GFPT2 – Glutamine--fructose-6-phosphate aminotransferase [isomerizing] 2 in Bos taurus [Q08DQ2]

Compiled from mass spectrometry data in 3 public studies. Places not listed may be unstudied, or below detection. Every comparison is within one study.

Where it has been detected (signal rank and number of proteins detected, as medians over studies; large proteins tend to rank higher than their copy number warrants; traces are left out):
- corpus luteum — no. 570 of 1700 (1 study)
- endometrial epithelial cells — no. 940 of 1700 (1 study)
- myoblasts — no. 2300 of 4800 (1 study)

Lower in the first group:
- primary bovine myoblast lines derived from skeletal muscle and expanded in culture | conventional differentiation medium vs undifferentiated myoblasts in myoblast medium | 1.8x (n=2)